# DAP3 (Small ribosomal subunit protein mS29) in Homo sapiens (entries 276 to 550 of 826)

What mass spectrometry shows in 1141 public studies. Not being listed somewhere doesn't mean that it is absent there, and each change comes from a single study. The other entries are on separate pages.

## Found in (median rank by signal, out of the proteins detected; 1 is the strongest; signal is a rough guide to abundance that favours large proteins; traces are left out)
  HCC1937 cells: no. 1400 of 4100 (1 study)
  differentiated neural progenitor cells: no. 1700 of 5900 (1 study)
  HaCaT cells: no. 1600 of 4900 (6 studies, 790 to 3200)
  neural progenitor cells: no. 1900 of 7300 (3 studies, 1200 to 2400)
  OCI-AML2 cells: no. 1600 of 5200 (2 studies, 1500 to 1800)
  HPAC cells: no. 1500 of 4300 (2 studies, 1400 to 1600)
  SKM-1 cells: no. 1800 of 6000 (1 study)
  microglia: no. 1900 of 7200 (1 study)
  MDA-MB-231-LM2 cells: no. 1700 of 5600 (1 study)
  imBMEP-A cells: no. 1400 of 3500 (1 study)
  heart: no. 1400 of 3500 (4 studies, 960 to 1900)
  BEAS-2B cells: no. 1700 of 5200 (2 studies, 1600 to 1700)
  U251 cells: no. 1700 of 5400 (3 studies, 1500 to 1900)
  lymphoblastoid cells: no. 1400 of 3600 (2 studies, 1300 to 1400)
  induced hepatocytes: no. 1800 of 5900 (1 study)
  PC-3 and PC-3M cells: no. 1200 of 2600 (1 study)
  temporal artery: no. 1500 of 4200 (1 study)
  AGS cells: no. 1700 of 5300 (3 studies, 1600 to 1700)
  KCNR cells: no. 2200 of 8700 (1 study)
  LGG275 astrocytoma cells: no. 1700 of 5300 (1 study)
  Flp-In 293 cells: no. 2000 of 7700 (1 study)
  SCC61 cells: no. 1300 of 3300 (1 study)
  DU145 cells: no. 1800 of 6200 (2 studies, 1300 to 2400)
  bile duct: no. 1600 of 4600 (1 study)
  HepAD38 cells: no. 1500 of 4400 (1 study)
  trophectoderm-like cells: no. 2200 of 8600 (1 study)
  brain microvascular endothelial cells: no. 1600 of 4900 (5 studies, 1300 to 2500)
  HCC827 cells: no. 1600 of 4500 (2 studies, 590 to 2600)
  SK-OV-3 cells: no. 1600 of 4800 (3 studies, 800 to 2000)
  iPSC-derived neurons: no. 1900 of 6800 (6 studies, 980 to 2100)
  granulosa cells: no. 1600 of 4600 (3 studies, 1200 to 2500)
  N/TERT keratinocytes: no. 1600 of 4700 (1 study)
  HAP1 cells: no. 2000 of 7100 (11 studies, middle half 1700 to 2200)
  RPE1 cells: no. 1600 of 4600 (3 studies, 960 to 1800)
  epithelial cells: no. 1300 of 2900 (1 study)
  colon mucosa: no. 1500 of 4200 (3 studies, 1300 to 2700)
  HPNE cells: no. 1700 of 4900 (1 study)
  myospheres: no. 1200 of 2500 (1 study)
  H4 neuroglioma cells: no. 1400 of 3500 (1 study)
  HFFF-TERT fibroblasts (Homo sapiens with Vaccinia virus): no. 2000 of 6900 (2 studies, 1400 to 2600)
  UMRC-2 cells: no. 1200 of 2400 (1 study)
  HFFF-TERT fibroblasts: no. 2000 of 6900 (2 studies, 1300 to 2700)
  Mono-Mac-6 cells: no. 1900 of 6000 (1 study)
  AC16 cells: no. 1900 of 6500 (2 studies, 1400 to 2500)
  AMO-1 cells: no. 1800 of 5300 (1 study)
  HUVEC: no. 2000 of 6500 (5 studies, 1500 to 2900)
  NLF cells: no. 1500 of 3600 (1 study)
  kidney tubulointerstitium: no. 2000 of 6800 (1 study)
  Mast97 cells: no. 2300 of 8700 (1 study)
  DAOY cells: no. 1900 of 5900 (2 studies, 1800 to 1900)
  Kasumi-1 cells: no. 1600 of 4500 (3 studies, 1200 to 2000)
  HBEC3-KT cells: no. 1700 of 4600 (1 study)
  kidney: no. 1500 of 3600 (6 studies, 1100 to 1800)
  RCC4 cells: no. 1900 of 6300 (1 study)
  EOL-1 cells: no. 1900 of 5900 (1 study)
  mesenchymal stem cells: no. 1700 of 4800 (4 studies, 1200 to 3300)
  22Rv1 cells: no. 1800 of 5600 (6 studies, 1300 to 2600)
  B-ALL cells: no. 1000 of 1800 (1 study)
  NB4 cells: no. 1700 of 4900 (2 studies, 1500 to 1900)
  T2 cells: no. 1700 of 4700 (1 study)
  ME-1 cells: no. 1900 of 5800 (1 study)
  urothelial tumoroids: no. 1500 of 3800 (1 study)
  ML-2 cells: no. 1900 of 5800 (1 study)
  double-positive cells: no. 1900 of 5800 (1 study)
  OCI-AML3 cells: no. 1600 of 4300 (3 studies, 1300 to 1800)
  retinal pigment epithelium: no. 2100 of 7100 (1 study)
  cardiac endothelial cells: no. 2300 of 8400 (1 study)
  SQ20B cells: no. 1400 of 3200 (1 study)
  lung microvascular endothelial cells: no. 1700 of 4600 (1 study)
  cancer-associated fibroblasts: no. 2000 of 6700 (2 studies, 1300 to 2800)
  soleus muscle: no. 1700 of 4700 (2 studies, 1300 to 2100)
  SK-N-BE(2) cells (Homo sapiens with Human alphaherpesvirus 3): no. 1900 of 5600 (1 study)
  umbilical vein endothelial cells: no. 1900 of 5600 (4 studies, 1800 to 2500)
  RT-112 cells: no. 1300 of 2600 (2 studies, 1200 to 1400)
  PEO1 cells: no. 2000 of 6300 (1 study)
  H1792 cells: no. 1300 of 2900 (1 study)
  BT-549 cells: no. 2100 of 7000 (3 studies, 1600 to 2200)
  liver endothelial cells: no. 2300 of 8400 (1 study)
  OMM2.5 cells: no. 1500 of 3400 (1 study)
  iPSC-derived dopaminergic neurons: no. 2400 of 8800 (1 study)
  MDA-MB-231 cells: no. 1800 of 4900 (30 studies, middle half 1500 to 2000)
  RS4;11 cells: no. 1900 of 5800 (1 study)
  HEL92.1.7 cells: no. 1900 of 5800 (1 study)
  bone marrow plasma cells: no. 1800 of 4900 (2 studies, 1600 to 2000)
  proximal colon: no. 1000 of 1600 (1 study)
  GP2d cells: no. 2000 of 6200 (1 study)
  HFFF-TERT fibroblasts (Homo sapiens with Human betaherpesvirus 5): no. 2100 of 7000 (2 studies, 1800 to 2400)
  neurons: no. 1900 of 5800 (1 study)
  OV81.2 cells: no. 2200 of 7200 (1 study)
  iPSC-derived podocytes: no. 1500 of 3400 (1 study)
  embryoid bodies: no. 2200 of 7200 (1 study)
  hTERT RPE-1 cells: no. 2200 of 7100 (3 studies, 1700 to 2800)
  aortic endothelial cells: no. 2000 of 6100 (2 studies)
  pancreatic duct-like organoids: no. 1800 of 5200 (2 studies, 1600 to 2100)
  RKO cells: no. 1900 of 5600 (8 studies, middle half 1700 to 2000)
  EGI-1 cells: no. 1900 of 5800 (1 study)
  HFFF-TERT fibroblasts (Homo sapiens with human cytomegalovirus): no. 1900 of 5800 (1 study)
  NCI-H1975 cells: no. 1900 of 5500 (2 studies, 1700 to 2100)
  right ventricle myocardium: no. 1300 of 2600 (1 study)
  SET-2 cells: no. 2000 of 5900 (1 study)
  LPS141 cells: no. 2300 of 8200 (1 study)
  iPSC-derived microglia: no. 2100 of 6500 (3 studies, 1600 to 2200)
  COR-L24 cells: no. 2400 of 8500 (1 study)
  Tig120 fibroblasts: no. 1500 of 3500 (1 study)
  Huh7 xenograft tumor (Homo sapiens with Mus musculus): no. 1700 of 4400 (1 study)
  SiHa cells (Homo sapiens with Human papillomavirus type 16): no. 1600 of 3900 (1 study)
  LNCaP AI cells: no. 2100 of 6700 (1 study)
  trophoblast stem cells: no. 1900 of 5200 (2 studies, 1800 to 1900)
  gingival fibroblasts (Homo sapiens with Human alphaherpesvirus 1): no. 1900 of 5200 (1 study)
  NCI-H2030 cells: no. 2100 of 6500 (2 studies)
  MDA-MB-435 cells: no. 1200 of 2000 (1 study)
  HFF-1 cells: no. 1800 of 4700 (4 studies, 1400 to 2000)
  OE19 cells: no. 1500 of 3200 (1 study)
  low-grade serous ovarian cancer cells: no. 1500 of 3400 (1 study)
  LX-2 cells: no. 2200 of 7300 (2 studies, 1600 to 2800)
  iPSC-derived neural cells: no. 2400 of 8300 (1 study)
  RD cells (Homo sapiens with Enterovirus A71): no. 1300 of 2600 (1 study)
  HT-1080 cells: no. 1900 of 5000 (5 studies, 970 to 2700)
  SupT1 cells: no. 1300 of 2300 (1 study)
  myotubes: no. 1600 of 3700 (2 studies, 1500 to 1700)
  cardiac microtissue: no. 1500 of 3300 (1 study)
  THP-1 cells: no. 1800 of 4800 (17 studies, middle half 1400 to 2100)
  blood outgrowth endothelial cells: no. 2400 of 8300 (1 study)
  QH cells: no. 1600 of 3500 (1 study)
  SK-N-BE(2)-C cells: no. 1800 of 4700 (1 study)
  amniotic fluid cells: no. 1400 of 2700 (1 study)
  Capan-2 cells: no. 1900 of 4900 (1 study)
  MRC-5 cells (Homo sapiens with Simian adenovirus Y25 with Severe acute respiratory syndrome coronavirus 2): no. 2100 of 5900 (1 study)
  SEM cells: no. 2400 of 8100 (1 study)
  liver sinusoidal endothelial cells: no. 2200 of 6800 (1 study)
  keratinocytes: no. 1700 of 4200 (5 studies, 1100 to 2200)
  kidney organoids: no. 1700 of 4200 (1 study)
  dermal lymphatic endothelial cells: no. 1800 of 4600 (1 study)
  A549-hACE2 cells: no. 2200 of 6700 (1 study)
  2102Ep cells: no. 1500 of 3200 (1 study)
  dental pulp stem cells: no. 1800 of 4400 (1 study)
  SNU-387 cells: no. 2200 of 6300 (2 studies, 2000 to 2300)
  iPSC-derived myoblasts: no. 2100 of 5700 (1 study)
  SK-N-SH cells: no. 1600 of 3300 (1 study)
  MUTZ-3 cells: no. 1800 of 4200 (1 study)
  urothelial tumor cells: no. 1700 of 3700 (1 study)
  astrocytes (Homo sapiens with Human immunodeficiency virus 1 with Severe acute respiratory syndrome coronavirus 2): no. 2000 of 5600 (1 study)
  iPSC-derived cardiomyocyte differentiation culture: no. 1800 of 4400 (1 study)
  PeTa cells: no. 1700 of 3700 (1 study)
  head and neck squamous cell carcinoma tumor: no. 2600 of 9200 (1 study)
  breast tumor: no. 1800 of 4400 (6 studies, 1400 to 3200)
  HPAF-II cells: no. 1600 of 3400 (2 studies, 1300 to 1900)
  breast cell lines: no. 1300 of 2300 (1 study)
  cervical squamous cell carcinoma cells: no. 2200 of 6300 (1 study)
  skin tumor: no. 2200 of 6500 (1 study)
  MOLT-4 cells: no. 2100 of 5600 (2 studies, 2000 to 2200)
  ovarian carcinoma: no. 1800 of 4400 (1 study)
  patient-derived glioblastoma cells: no. 1800 of 4100 (1 study)
  A549-hACE2 cells (Homo sapiens with Severe acute respiratory syndrome coronavirus 2): no. 2300 of 6700 (1 study)
  testis: no. 2100 of 5700 (1 study)
  MDA-MB-415 cells: no. 1800 of 4000 (1 study)
  THP-1 cells (Homo sapiens with Semliki Forest virus): no. 1900 of 4900 (1 study)
  MAST109 cells: no. 2600 of 8700 (1 study)
  bone marrow mesenchymal stromal cells: no. 1900 of 4800 (2 studies, 1800 to 2000)
  NUGC cells: no. 1300 of 2200 (1 study)
  CD34+ bone marrow cells: no. 1800 of 4100 (1 study)
  HLE-B3 cells: no. 1900 of 4600 (1 study)
  THP-1 macrophages: no. 2000 of 5200 (6 studies, 1700 to 2500)
  naive pluripotent stem cells: no. 1800 of 4300 (1 study)
  MRC-5 cells: no. 2200 of 5900 (1 study)
  Hs 578T cells: no. 2100 of 5600 (2 studies, 1200 to 3000)
  placenta barrier model: no. 2400 of 7000 (1 study)
  kidney cortex: no. 1900 of 4600 (2 studies, 1700 to 2200)
  dermal fibroblasts: no. 2200 of 5700 (8 studies, middle half 1800 to 2700)
  OVCAR-8 cells: no. 2300 of 6300 (2 studies, 2000 to 2500)
  podocytes: no. 1500 of 2700 (2 studies, 1400 to 1500)
  A-498 cells: no. 2100 of 5300 (2 studies, 2000 to 2100)
  Patu-T cells: no. 1500 of 2800 (1 study)
  Caco-2 cells: no. 2000 of 4900 (6 studies, 930 to 3300)
  HFFF2 cells (Homo sapiens with Human betaherpesvirus 5): no. 2400 of 6800 (1 study)
  peripheral blood leukemia cells: no. 2100 of 5600 (3 studies, 1900 to 2400)
  SK-HEP-1 cells: no. 1700 of 3600 (1 study)
  UT-7 cells: no. 2200 of 5900 (1 study)
  synovial fibroblasts: no. 2200 of 6000 (1 study)
  HGEK-16 gingival keratinocytes (Homo sapiens with Aggregatibacter aphrophilus): no. 1700 of 3300 (1 study)
  luminal progenitor cells: no. 2200 of 5800 (1 study)
  pancreatic β-like cell spheroids: no. 1400 of 2400 (1 study)
  HepaRG cells: no. 1400 of 2300 (2 studies, 1300 to 1500)
  Expi293F cells: no. 1700 of 3400 (1 study)
  astrocytes (Homo sapiens with Severe acute respiratory syndrome coronavirus 2): no. 2200 of 5600 (1 study)
  HCCLM3 cells: no. 2200 of 5800 (1 study)
  lung: no. 2200 of 5800 (5 studies, 1800 to 6000)
  left ventricle myocardium: no. 1500 of 2700 (2 studies, 1300 to 1700)
  colorectal adenoma: no. 2100 of 5200 (2 studies, 1800 to 2400)
  astrocytes: no. 2000 of 4800 (2 studies)
  JJN-3 cells: no. 2700 of 8400 (1 study)
  CD8+ CAR-T cells: no. 2300 of 6400 (1 study)
  UPMD2 cells: no. 1600 of 3200 (1 study)
  intestinal organoid monolayers (Homo sapiens with microbial community): no. 2300 of 6300 (1 study)
  LNCaP-abl cells: no. 1300 of 1900 (1 study)
  DLD-1 cells: no. 1900 of 4200 (8 studies, middle half 1600 to 2100)
  skeletal muscle: no. 1900 of 4200 (5 studies, 1100 to 2100)
  SK-N-SH cells (Homo sapiens with West Nile virus): no. 1700 of 3200 (1 study)
  PL45 cells: no. 1500 of 2500 (1 study)
  pancreatic cancer cell lines: no. 1800 of 3500 (1 study)
  NUGC-4 cells: no. 1400 of 2300 (1 study)
  hepatocyte-like cells: no. 1700 of 3300 (1 study)
  HGEK-16 gingival keratinocytes (Homo sapiens with Aggregatibacter actinomycetemcomitans): no. 1700 of 3300 (1 study)
  endometrium: no. 1900 of 4000 (1 study)
  UPMM3 cells: no. 1700 of 3200 (1 study)
  CD8+ T cells: no. 1600 of 2900 (1 study)
  C3A cells: no. 1800 of 3400 (1 study)
  Burkitt lymphoma tumor: no. 2100 of 4900 (1 study)
  HFFF2 cells: no. 2500 of 6700 (1 study)
  HK-2 cells: no. 2100 of 4600 (2 studies, 1400 to 2700)
  H1944 cells: no. 1600 of 2700 (1 study)
  ChiPS4 cells: no. 1900 of 3900 (1 study)
  NCI-H1568 cells: no. 2600 of 7200 (1 study)
  pancreatic islets: no. 2300 of 5800 (2 studies, 2000 to 2600)
  glioblastoma primary cells: no. 1700 of 3200 (1 study)
  foreskin fibroblasts: no. 2600 of 7200 (1 study)
  ReN-derived astrocytes: no. 1500 of 2300 (1 study)
  hippocampal graft (Homo sapiens with Mus musculus): no. 2700 of 7600 (1 study)
  MFM223 and MDA-MB-231 cells: no. 2600 of 6900 (1 study)
  endothelial cells: no. 2000 of 4300 (1 study)
  JeKo-1 cells: no. 2300 of 5500 (1 study)
  differentiated neurons: no. 1800 of 3200 (1 study)
  U937 cells: no. 2300 of 5400 (6 studies, 1100 to 3200)
  92-1 cells: no. 1700 of 2900 (1 study)
  liver: no. 2200 of 4900 (15 studies, middle half 1700 to 2900)
  cortical organoids: no. 2200 of 4900 (4 studies, 1600 to 3200)
  fibroblasts: no. 2600 of 6800 (5 studies, 1300 to 3300)
  HGEK-16 gingival keratinocytes (Homo sapiens with Aggregatibacter aphrophilus with Aggregatibacter actinomycetemcomitans): no. 1800 of 3300 (1 study)
  adipocytes: no. 1900 of 3700 (2 studies, 1100 to 2700)
  esophagus: no. 2400 of 5900 (2 studies, 2100 to 2700)
  hematopoietic stem cells: no. 1800 of 3500 (1 study)
  iPSC-derived astrocytes (Homo sapiens with JC polyomavirus): no. 2700 of 7600 (1 study)
  chronic lymphocytic leukemia cells: no. 1900 of 3800 (3 studies, 1900 to 2500)
  ABC-1 cells: no. 1800 of 3300 (1 study)
  HGEK-16 gingival keratinocytes: no. 1700 of 3100 (1 study)
  Hs 766T cells: no. 1600 of 2700 (1 study)
  hepatic stellate cells: no. 2500 of 6400 (1 study)
  BeWo b30 cells: no. 2000 of 4000 (1 study)
  coronary artery endothelial cells: no. 2200 of 4700 (3 studies, 2000 to 3000)
  adrenal gland: no. 2600 of 6900 (2 studies, 2500 to 2800)
  cerebral organoids: no. 2600 of 6500 (6 studies, 1200 to 4300)
  SK-N-SH cells (Homo sapiens with Japanese encephalitis virus): no. 1800 of 3200 (1 study)
  HK-2 cells (Homo sapiens with Severe acute respiratory syndrome coronavirus 2): no. 2100 of 4300 (1 study)
  rectal cancer: no. 2000 of 4000 (1 study)
  Ewing sarcoma cells: no. 2700 of 7300 (1 study)
  Merkel cell carcinoma xenograft tumor (Homo sapiens with Mus musculus): no. 3300 of 11000 (1 study)
  interventricular septum: no. 2400 of 5400 (1 study)
  tonsil: no. 2300 of 5000 (1 study)
  KGN cells: no. 2100 of 4100 (3 studies, 1700 to 2100)
  SeAx cells: no. 1900 of 3500 (1 study)
  KBM-7 cells: no. 2800 of 7500 (1 study)
  bronchial epithelial cells (Homo sapiens with Severe acute respiratory syndrome-related coronavirus): no. 2400 of 5400 (1 study)
  NCH82 cells: no. 1700 of 2600 (1 study)
  brown adipocytes: no. 1800 of 3100 (1 study)
  cultured adipocytes: no. 2500 of 6000 (1 study)
  lentoid bodies: no. 3100 of 8700 (1 study)
  low-grade serous ovarian carcinoma cell lines: no. 2400 of 5500 (1 study)
  lung tumor: no. 2500 of 5700 (4 studies, 1800 to 3200)
  brain: no. 2400 of 5500 (2 studies, 1800 to 3100)
  CD34+ hematopoietic stem/progenitor cells: no. 2800 of 7000 (1 study)
  skeletal muscle fibers: no. 1900 of 3200 (1 study)
  Ishikawa cells: no. 2400 of 5400 (2 studies, 2300 to 2500)
  hepatic progenitor cells: no. 1900 of 3400 (1 study)
  RPTEC/TERT1 cells: no. 2100 of 4000 (1 study)
  ovarian tumor: no. 2800 of 7300 (3 studies, 2700 to 3300)
  HMEC-1 cells: no. 1900 of 3300 (1 study)
  olfactory neuroepithelial cells: no. 1800 of 2900 (1 study)
  UPMM2 cells: no. 1800 of 3000 (1 study)
  bone marrow mesenchymal progenitor cells: no. 2000 of 3500 (1 study)
  prefrontal cortex: no. 3100 of 8500 (1 study)
  MD55A3 cells: no. 3000 of 7700 (1 study)
  pancreatic neuroendocrine neoplasm: no. 2800 of 7000 (1 study)
  bronchial epithelial cells (Homo sapiens with Severe acute respiratory syndrome coronavirus 2): no. 2500 of 5400 (1 study)
  HCT-15 cells: no. 2600 of 5900 (2 studies, 2000 to 3200)
  jejunal enterocytes: no. 2700 of 6200 (1 study)